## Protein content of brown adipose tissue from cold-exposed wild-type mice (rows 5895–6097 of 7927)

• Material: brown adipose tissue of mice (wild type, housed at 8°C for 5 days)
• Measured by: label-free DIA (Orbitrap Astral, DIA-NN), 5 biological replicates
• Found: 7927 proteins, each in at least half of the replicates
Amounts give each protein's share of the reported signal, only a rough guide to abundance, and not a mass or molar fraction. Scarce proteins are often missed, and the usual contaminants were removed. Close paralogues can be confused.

5895. Ran-binding protein 6 (Ranbp6) [Q8BIV3]: 0.77 ppm
5896. AMP deaminase 1 (Ampd1) [Q3V1D3]: 0.77 ppm, seen in 3 of 5
5897. AP-3 complex subunit sigma-2 (Ap3s2) [Q8BSZ2]: 0.77 ppm
5898. Cell adhesion molecule CEACAM1 (Ceacam1) [P31809]: 0.77 ppm
5899. TSC22 domain family protein 2 (Tsc22d2) [E9Q7M2]: 0.77 ppm
5900. NEDD8-conjugating enzyme UBE2F (Ube2f) [Q9CY34]: 0.77 ppm
5901. Disintegrin and metalloproteinase domain-containing protein 12 (Adam12) [Q61824]: 0.76 ppm
5902. Autotaxin (Enpp2) [Q9R1E6]: 0.76 ppm
5903. D-2-hydroxyglutarate dehydrogenase, mitochondrial (D2hgdh) [Q8CIM3]: 0.76 ppm, seen in 4 of 5
5904. Scavenger receptor class A member 5 (Scara5) [Q8K299]: 0.76 ppm, seen in 4 of 5
5905. Potassium channel subfamily K member 3 (Kcnk3) [O35111]: 0.76 ppm
5906. Neutrophil gelatinase-associated lipocalin (Lcn2) [P11672]: 0.76 ppm, seen in 3 of 5
5907. Copine-8 (Cpne8) [Q9DC53]: 0.76 ppm
5908. Paired amphipathic helix protein Sin3b (Sin3b) [Q62141]: 0.76 ppm, seen in 4 of 5
5909. Ras GTPase-activating protein 2 (Rasa2) [P58069]: 0.76 ppm
5910. Glia maturation factor gamma (Gmfg) [Q9ERL7]: 0.76 ppm
5911. Annexin A8 (Anxa8) [O35640]: 0.76 ppm, seen in 4 of 5
5912. Guanine nucleotide exchange factor subunit RIC1 (Ric1) [Q69ZJ7]: 0.76 ppm
5913. Protein mono-ADP-ribosyltransferase PARP10 (Parp10) [Q8CIE4]: 0.75 ppm
5914. CD209 antigen-like protein B (Cd209b) [Q8CJ91]: 0.75 ppm, seen in 4 of 5
5915. Biogenesis of lysosome-related organelles complex 1 subunit 1 (Bloc1s1) [O55102]: 0.75 ppm
5916. V-type immunoglobulin domain-containing suppressor of T-cell activation (Vsir) [Q9D659]: 0.75 ppm
5917. Kelch domain-containing protein 2 (Klhdc2) [Q4G5Y1]: 0.75 ppm, seen in 3 of 5
5918. Amyloid protein-binding protein 2 (Appbp2) [Q9DAX9]: 0.75 ppm
5919. Trafficking kinesin-binding protein 1 (Trak1) [Q6PD31]: 0.75 ppm
5920. Retinol dehydrogenase 7 (Rdh7) [O88451]: 0.75 ppm, seen in 3 of 5
5921. N-alpha-acetyltransferase 80 (Naa80) [Q9R123]: 0.75 ppm
5922. Calcineurin B homologous protein 3 (Tesc) [Q9JKL5]: 0.75 ppm, seen in 4 of 5
5923. Mitochondrial glutathione transporter SLC25A40 (Slc25a40) [Q8BGP6]: 0.75 ppm
5924. Low-density lipoprotein receptor-related protein 6 (Lrp6) [O88572]: 0.75 ppm
5925. Integrin alpha-2 (Itga2) [Q62469]: 0.74 ppm, seen in 4 of 5
5926. MOB kinase activator 3A (Mob3a) [Q8BSU7]: 0.74 ppm
5927. Ig kappa chain V-V region HP 124E1 (P01647): 0.74 ppm
5928. Twisted gastrulation protein homolog 1 (Twsg1) [Q9EP52]: 0.74 ppm
5929. 5'(3')-deoxyribonucleotidase, mitochondrial (Nt5m) [Q8VCE6]: 0.74 ppm
5930. Cyclin-T1 (Ccnt1) [Q9QWV9]: 0.74 ppm
5931. G-protein coupled receptor-associated protein LMBRD2 (Lmbrd2) [Q8C561]: 0.74 ppm
5932. Rho guanine nucleotide exchange factor 28 (Arhgef28) [P97433]: 0.74 ppm
5933. Methylenetetrahydrofolate reductase (NADPH) (Mthfr) [Q9WU20]: 0.74 ppm
5934. Protein arginine N-methyltransferase 7 (Prmt7) [Q922X9]: 0.74 ppm
5935. G1/S-specific cyclin-D1 (Ccnd1) [P25322]: 0.74 ppm
5936. Tensin-3 (Tns3) [Q5SSZ5]: 0.74 ppm
5937. Glycerate kinase (Glyctk) [Q8QZY2]: 0.74 ppm
5938. DCN1-like protein 3 (Dcun1d3) [Q8K0V2]: 0.73 ppm
5939. Xyloside xylosyltransferase 1 (Xxylt1) [Q3U4G3]: 0.73 ppm
5940. Biogenesis of lysosome-related organelles complex 1 subunit 4 (Bloc1s4) [Q8VED2]: 0.73 ppm
5941. Insulin-like growth factor 2 mRNA-binding protein 2 (Igf2bp2) [Q5SF07]: 0.73 ppm
5942. Protein FAM32A (Fam32a) [Q9CR80]: 0.73 ppm
5943. Diacylglycerol kinase eta (Dgkh) [D3YXJ0]: 0.73 ppm
5944. Apolipoprotein C-IV (Apoc4) [Q61268]: 0.73 ppm
5945. Regulator of G-protein signaling 7-binding protein (Rgs7bp) [Q8BQP9]: 0.73 ppm
5946. DNA mismatch repair protein Msh6 (Msh6) [P54276]: 0.73 ppm
5947. Glycine N-methyltransferase (Gnmt) [Q9QXF8]: 0.72 ppm, seen in 3 of 5
5948. Neurocalcin-delta (Ncald) [Q91X97]: 0.72 ppm, seen in 4 of 5
5949. PX domain-containing protein kinase-like protein (Pxk) [Q8BX57]: 0.72 ppm
5950. Calpain-5 (Capn5) [O08688]: 0.72 ppm
5951. MAP kinase-activating death domain protein (Madd) [Q80U28]: 0.72 ppm
5952. E3 ubiquitin-protein ligase RNF185 (Rnf185) [Q91YT2]: 0.72 ppm, seen in 3 of 5
5953. MTOR-associated protein MEAK7 (Meak7) [Q8K0P3]: 0.72 ppm
5954. Calcitonin gene-related peptide type 1 receptor (Calcrl) [Q9R1W5]: 0.72 ppm
5955. Microtubule-associated serine/threonine-protein kinase 4 (Mast4) [Q811L6]: 0.72 ppm
5956. RING finger protein unkempt homolog (Unk) [Q8BL48]: 0.72 ppm, seen in 4 of 5
5957. Proline-rich protein 14 (Prr14) [Q7TPN9]: 0.72 ppm
5958. DNA fragmentation factor subunit alpha (Dffa) [O54786]: 0.72 ppm
5959. Tetraspanin-31 (Tspan31) [Q9CQ88]: 0.72 ppm
5960. ATP-binding cassette sub-family C member 5 (Abcc5) [Q9R1X5]: 0.72 ppm
5961. MICAL-like protein 1 (Micall1) [Q8BGT6]: 0.72 ppm
5962. Cytochrome c oxidase subunit 4 isoform 2, mitochondrial (Cox4i2) [Q91W29]: 0.71 ppm
5963. LINE-1 retrotransposable element ORF1 protein (Lire1) [P11260]: 0.71 ppm
5964. Solute carrier family 38 member 10 (Slc38a10) [Q5I012]: 0.71 ppm
5965. GRB10-interacting GYF protein 1 (Gigyf1) [Q99MR1]: 0.71 ppm
5966. Ras-related protein Rab-40C (Rab40c) [Q8VHQ4]: 0.71 ppm
5967. Synaptotagmin-like protein 4 (Sytl4) [Q9R0Q1]: 0.71 ppm
5968. Transmembrane protein 179B (Tmem179b) [Q9CY24]: 0.71 ppm
5969. Ashwin (Q922M7): 0.71 ppm
5970. Zinc fingers and homeoboxes protein 2 (Zhx2) [Q8C0C0]: 0.71 ppm
5971. LRRN4 C-terminal-like protein (Lrrn4cl) [Q3TYX2]: 0.71 ppm
5972. Sestrin-2 (Sesn2) [P58043]: 0.71 ppm, seen in 3 of 5
5973. General transcription factor IIF subunit 2 (Gtf2f2) [Q8R0A0]: 0.71 ppm
5974. F-box only protein 9 (Fbxo9) [Q8BK06]: 0.71 ppm, seen in 4 of 5
5975. Ectonucleotide pyrophosphatase/phosphodiesterase family member 5 (Enpp5) [Q9EQG7]: 0.71 ppm
5976. Prolyl endopeptidase-like (Prepl) [Q8C167]: 0.71 ppm, seen in 4 of 5
5977. Zinc finger protein ubi-d4 (Dpf2) [Q61103]: 0.71 ppm
5978. Bone morphogenetic protein 1 (Bmp1) [P98063]: 0.71 ppm, seen in 3 of 5
5979. RWD domain-containing protein 4 (Rwdd4) [Q9CPR1]: 0.71 ppm
5980. Docking protein 1 (Dok1) [P97465]: 0.71 ppm
5981. BLOC-1-related complex subunit 6 (Borcs6) [Q9D6W8]: 0.7 ppm
5982. Cyclin-dependent kinase 1 (Cdk1) [P11440]: 0.7 ppm
5983. Eukaryotic translation initiation factor 4E transporter (Eif4enif1) [Q9EST3]: 0.7 ppm
5984. BLOC-2 complex member HPS5 (Hps5) [P59438]: 0.7 ppm
5985. Pescadillo homolog (Pes1) [Q9EQ61]: 0.7 ppm
5986. Solute carrier family 35 member E1 (Slc35e1) [Q8CD26]: 0.7 ppm
5987. PRKC apoptosis WT1 regulator protein (Pawr) [Q925B0]: 0.7 ppm
5988. Golgi phosphoprotein 3-like (Golph3l) [Q8R088]: 0.7 ppm
5989. NCK-interacting protein with SH3 domain (Nckipsd) [Q9ESJ4]: 0.7 ppm
5990. Phosphatidylcholine-sterol acyltransferase (Lcat) [P16301]: 0.7 ppm
5991. Integrin alpha-9 (Itga9) [B8JK39]: 0.7 ppm
5992. Matrix remodeling-associated protein 8 (Mxra8) [Q9DBV4]: 0.69 ppm
5993. Cytosolic arginine sensor for mTORC1 subunit 1 (Castor1) [Q9CWQ8]: 0.69 ppm
5994. PDZ domain-containing protein GIPC2 (Gipc2) [Q9Z2H7]: 0.69 ppm, seen in 3 of 5
5995. Mitogen-activated protein kinase kinase kinase 4 (Map3k4) [O08648]: 0.69 ppm
5996. Oligophrenin-1 (Ophn1) [Q99J31]: 0.69 ppm
5997. Urocanate hydratase (Uroc1) [Q8VC12]: 0.69 ppm, seen in 3 of 5
5998. Pre-mRNA-splicing factor ISY1 homolog (Isy1) [Q69ZQ2]: 0.69 ppm
5999. Proline-rich protein 12 (Prr12) [E9PYL2]: 0.69 ppm
6000. CCR4-NOT transcription complex subunit 2 (Cnot2) [Q8C5L3]: 0.69 ppm
6001. G-protein coupled receptor family C group 5 member B (Gprc5b) [Q923Z0]: 0.69 ppm
6002. Replication factor C subunit 1 (Rfc1) [P35601]: 0.69 ppm
6003. WW domain-containing transcription regulator protein 1 (Wwtr1) [Q9EPK5]: 0.69 ppm, seen in 3 of 5
6004. Tyrosine-protein phosphatase non-receptor type 14 (Ptpn14) [Q62130]: 0.69 ppm
6005. Divergent protein kinase domain 2A (Dipk2a) [Q3USZ8]: 0.69 ppm
6006. Platelet-derived growth factor receptor alpha (Pdgfra) [P26618]: 0.69 ppm
6007. Protein phosphatase Mn(2+)-dependent 1K (Ppm1k) [Q8BXN7]: 0.69 ppm
6008. Ubiquitin carboxyl-terminal hydrolase MINDY-3 (Mindy3) [Q9CV28]: 0.69 ppm
6009. Histone acetyltransferase KAT7 (Kat7) [Q5SVQ0]: 0.69 ppm
6010. Histone deacetylase 5 (Hdac5) [Q9Z2V6]: 0.68 ppm
6011. F-box only protein 42 (Fbxo42) [Q6PDJ6]: 0.68 ppm
6012. Apoptosis-stimulating of p53 protein 1 (Ppp1r13b) [Q62415]: 0.68 ppm
6013. Pumilio homolog 2 (Pum2) [Q80U58]: 0.68 ppm
6014. Tripartite motif-containing protein 2 (Trim2) [Q9ESN6]: 0.68 ppm
6015. Pyrin and HIN domain-containing protein 1 (Pyhin1) [Q8BV49]: 0.68 ppm
6016. Pumilio homolog 3 (Pum3) [Q8BKS9]: 0.68 ppm
6017. Interferon-related developmental regulator 2 (Ifrd2) [Q9D8U0]: 0.68 ppm
6018. Multivesicular body subunit 12A (Mvb12a) [Q78HU3]: 0.68 ppm
6019. Xylosyltransferase 2 (Xylt2) [Q9EPL0]: 0.68 ppm
6020. Guanylate-binding protein 4 (Gbp4) [A4UUI3]: 0.68 ppm
6021. Disheveled-associated activator of morphogenesis 2 (Daam2) [Q80U19]: 0.68 ppm, seen in 4 of 5
6022. Nuclear factor of activated T-cells, cytoplasmic 1 (Nfatc1) [O88942]: 0.67 ppm
6023. Mast cell carboxypeptidase A (Cpa3) [P15089]: 0.67 ppm, seen in 3 of 5
6024. Calcium/calmodulin-dependent protein kinase kinase 2 (Camkk2) [Q8C078]: 0.67 ppm
6025. Disks large-associated protein 4 (Dlgap4) [B1AZP2]: 0.67 ppm
6026. SWI/SNF complex subunit SMARCC1 (Smarcc1) [P97496]: 0.67 ppm
6027. Protein JTB (Jtb) [O88824]: 0.67 ppm
6028. N(6)-adenosine-methyltransferase catalytic subunit METTL3 (Mettl3) [Q8C3P7]: 0.67 ppm
6029. Receptor-type tyrosine-protein phosphatase eta (Ptprj) [Q64455]: 0.67 ppm
6030. NADPH-dependent diflavin oxidoreductase 1 (Ndor1) [A2AI05]: 0.67 ppm, seen in 4 of 5
6031. Transmembrane 7 superfamily member 3 (Tm7sf3) [Q9CRG1]: 0.67 ppm
6032. DNA polymerase delta catalytic subunit (Pold1) [P52431]: 0.66 ppm
6033. Autophagy-related protein 9A (Atg9a) [Q68FE2]: 0.66 ppm
6034. Succinate dehydrogenase assembly factor 4, mitochondrial (Sdhaf4) [Q8BTE0]: 0.66 ppm
6035. Mitogen-activated protein kinase kinase kinase 7 (Map3k7) [Q62073]: 0.66 ppm
6036. LLGL scribble cell polarity complex component 2 (Llgl2) [Q3TJ91]: 0.66 ppm
6037. RNA-binding protein NOB1 (Nob1) [Q8BW10]: 0.66 ppm
6038. PTB-containing, cubilin and LRP1-interacting protein (Pid1) [Q3UBG2]: 0.66 ppm, seen in 4 of 5
6039. Protein RRP5 homolog (Pdcd11) [Q6NS46]: 0.66 ppm
6040. Splicing factor U2AF 26 kDa subunit (U2af1l4) [Q8BGJ9]: 0.66 ppm
6041. Large ribosomal subunit protein uL30-like 1 (Rpl7l1) [Q9D8M4]: 0.66 ppm
6042. F-box/LRR-repeat protein 4 (Fbxl4) [Q8BH70]: 0.66 ppm
6043. EMILIN-1 (Emilin1) [Q99K41]: 0.66 ppm
6044. HIG1 domain family member 1A, mitochondrial (Higd1a) [Q9JLR9]: 0.66 ppm
6045. Anion exchange protein 2 (Slc4a2) [P13808]: 0.66 ppm
6046. Syntaxin-3 (Stx3) [Q64704]: 0.66 ppm
6047. Nuclear envelope integral membrane protein 1 (Nemp1) [Q6ZQE4]: 0.66 ppm
6048. Leucine-rich repeat-containing protein 58 (Lrrc58) [Q3UGP9]: 0.66 ppm
6049. H-2 class I histocompatibility antigen, Q7 alpha chain (H2-Q7) [P14429]: 0.65 ppm, seen in 4 of 5
6050. Tyrosine-protein kinase Fes/Fps (Fes) [P16879]: 0.65 ppm
6051. Carbohydrate sulfotransferase 12 (Chst12) [Q99LL3]: 0.65 ppm
6052. Uncharacterized protein KIAA1143 homolog (Q8K039): 0.65 ppm
6053. Replication factor C subunit 2 (Rfc2) [Q9WUK4]: 0.65 ppm
6054. 28S rRNA (uridine-N(3))-methyltransferase (Spout1) [Q3UHX9]: 0.65 ppm, seen in 4 of 5
6055. Importin-8 (Ipo8) [Q7TMY7]: 0.65 ppm
6056. Phosphatidylinositol 3-kinase regulatory subunit beta (Pik3r2) [O08908]: 0.65 ppm, seen in 3 of 5
6057. CCR4-NOT transcription complex subunit 7 (Cnot7) [Q60809]: 0.65 ppm
6058. Probable E3 ubiquitin-protein ligase MID2 (Mid2) [Q9QUS6]: 0.65 ppm
6059. Exosome complex component RRP4 (Exosc2) [Q8VBV3]: 0.65 ppm
6060. Musculoskeletal embryonic nuclear protein 1 (Mustn1) [Q99JI1]: 0.64 ppm
6061. Coiled-coil domain-containing protein 167 (Ccdc167) [Q9D162]: 0.64 ppm
6062. Protein Smaug homolog 1 (Samd4a) [Q8CBY1]: 0.64 ppm, seen in 4 of 5
6063. Microfibrillar-associated protein 1A (Mfap1a/Mfap1b) [C0HKD8]: 0.64 ppm
6064. Engulfment and cell motility protein 3 (Elmo3) [Q8BYZ7]: 0.64 ppm, seen in 4 of 5
6065. NHL repeat-containing protein 3 (Nhlrc3) [Q8CCH2]: 0.64 ppm
6066. Armadillo repeat-containing X-linked protein 3 (Armcx3) [Q8BHS6]: 0.64 ppm
6067. 60S ribosomal export protein NMD3 (Nmd3) [Q99L48]: 0.64 ppm
6068. Tyrosine-protein kinase Mer (Mertk) [Q60805]: 0.64 ppm
6069. FAST kinase domain-containing protein 5, mitochondrial (Fastkd5) [Q7TMV3]: 0.64 ppm
6070. Receptor-type tyrosine-protein phosphatase S (Ptprs) [B0V2N1]: 0.64 ppm, seen in 3 of 5
6071. Integrator complex subunit 9 (Ints9) [Q8K114]: 0.64 ppm
6072. F-box only protein 11 (Fbxo11) [Q7TPD1]: 0.64 ppm, seen in 4 of 5
6073. Elongator complex protein 6 (Elp6) [Q8BK75]: 0.64 ppm
6074. Transcription factor JunD (Jund) [P15066]: 0.63 ppm
6075. Integrator complex subunit 8 (Ints8) [Q80V86]: 0.63 ppm
6076. Replication termination factor 2 (Rtf2) [Q99K95]: 0.63 ppm
6077. Bcl-2-related ovarian killer protein (Bok) [O35425]: 0.63 ppm
6078. Cytoplasmic tRNA 2-thiolation protein 2 (Ctu2) [Q3U308]: 0.63 ppm
6079. Interferon regulatory factor 2-binding protein 1 (Irf2bp1) [Q8R3Y8]: 0.63 ppm
6080. Claudin-1 (Cldn1) [O88551]: 0.63 ppm
6081. Neutrophilic granule protein (Ngp) [O08692]: 0.63 ppm
6082. Late secretory pathway protein AVL9 homolog (Avl9) [Q80U56]: 0.63 ppm
6083. Coiled-coil-helix-coiled-coil-helix domain-containing protein 5 (Chchd5) [Q9CQP3]: 0.62 ppm
6084. Bcl-2-like protein 2 (Bcl2l2) [P70345]: 0.62 ppm
6085. Diacylglycerol kinase zeta (Dgkz) [Q80UP3]: 0.62 ppm
6086. C-Jun-amino-terminal kinase-interacting protein 3 (Mapk8ip3) [Q9ESN9]: 0.62 ppm
6087. SWI/SNF-related matrix-associated actin-dependent regulator of chromatin subfamily A-like protein 1 (Smarcal1) [Q8BJL0]: 0.62 ppm
6088. Secreted phosphoprotein 24 (Spp2) [Q8K1I3]: 0.62 ppm
6089. Non-receptor tyrosine-protein kinase TYK2 (Tyk2) [Q9R117]: 0.62 ppm
6090. Squalene synthase (Fdft1) [P53798]: 0.62 ppm, seen in 3 of 5
6091. Zinc finger protein 185 (Znf185) [Q62394]: 0.62 ppm, seen in 4 of 5
6092. Biogenesis of lysosome-related organelles complex 1 subunit 5 (Bloc1s5) [Q8R015]: 0.62 ppm
6093. Histone deacetylase 7 (Hdac7) [Q8C2B3]: 0.62 ppm
6094. MAU2 chromatid cohesion factor homolog (Mau2) [Q9D2X5]: 0.62 ppm
6095. Dedicator of cytokinesis protein 5 (Dock5) [B2RY04]: 0.62 ppm
6096. Ribosome production factor 2 homolog (Rpf2) [Q9JJ80]: 0.62 ppm
6097. Rab GTPase-activating protein 1-like (Rabgap1l) [A6H6A9]: 0.62 ppm